## Glutathione S-transferase (GSTP1), Macaca mulatta

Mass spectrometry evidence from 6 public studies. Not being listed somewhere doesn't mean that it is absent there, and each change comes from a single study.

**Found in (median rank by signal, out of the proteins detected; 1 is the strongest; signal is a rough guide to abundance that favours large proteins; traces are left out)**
- spleen  #33 of 6400 (1 study)
- thyroid gland  #30 of 5000 (1 study)
- lung  #37 of 6200 (1 study)
- duodenum  #37 of 5900 (1 study)
- pituitary gland  #48 of 7200 (1 study)
- cecum  #57 of 6500 (1 study)
- stomach  #59 of 6600 (1 study)
- uterus  #52 of 4800 (1 study)
- adrenal gland  #65 of 7100 (1 study)
- ovary  #55 of 4400 (1 study)
- entorhinal cortex  #39 of 1300 (1 study)
- dorsolateral prefrontal cortex  #40 of 1100 (1 study)
- skin of back  #97 of 5300 (1 study)
- pancreas  #100 of 5300 (1 study)
- kidney  #110 of 5900 (1 study)
- aortic arch  #97 of 4800 (1 study)
- primary visual cortex  #49 of 1200 (1 study)
- thymus  #120 of 6800 (1 study)
- carotid artery  #95 of 4500 (1 study)
- femoral artery  #100 of 3500 (1 study)
- hippocampus  #130 of 5800 (1 study)
- hypothalamus  #170 of 6100 (1 study)
- frontal pole  #180 of 6000 (1 study)
- supramarginal gyrus  #200 of 6200 (1 study)
- superior temporal gyrus  #200 of 6000 (1 study)
- liver  #350 of 4900 (1 study)
- seminal plasma  #270 of 1600 (1 study)
- cerebrospinal fluid  #320 of 750 (1 study)

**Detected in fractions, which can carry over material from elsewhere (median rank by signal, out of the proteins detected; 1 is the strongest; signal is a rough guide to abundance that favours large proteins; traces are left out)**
- lens nucleus, water-soluble fraction  #33 of 180 (1 study)
- lens nucleus, water-insoluble fraction  #50 of 270 (1 study)
- amniotic fluid, depleted of abundant proteins  #270 of 1300 (1 study)

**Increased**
- gestation day 110 vs day 85, in albumin-depleted amniotic fluid from pregnant rhesus macaques: 1.4× (n=7)